Equus caballus Leucyl and cystinyl aminopeptidase (LNPEP)

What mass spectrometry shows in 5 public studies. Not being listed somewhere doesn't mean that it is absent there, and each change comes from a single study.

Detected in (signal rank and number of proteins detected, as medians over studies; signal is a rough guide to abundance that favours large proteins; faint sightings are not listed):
myofibroblasts: #450 of 3200 (1 study)
superficial digital flexor tendon: #1200 of 4600 (1 study)
deep digital flexor tendon: #1200 of 3900 (1 study)
common digital extensor tendon: #1200 of 3800 (1 study)
articular cartilage: #1300 of 3000 (1 study)
endometrium: #1100 of 2000 (1 study)
right atrium: #2100 of 4800 (1 study)
right ventricle: #2300 of 4600 (1 study)
left ventricle: #2300 of 4500 (1 study)
left atrium: #2600 of 4500 (1 study)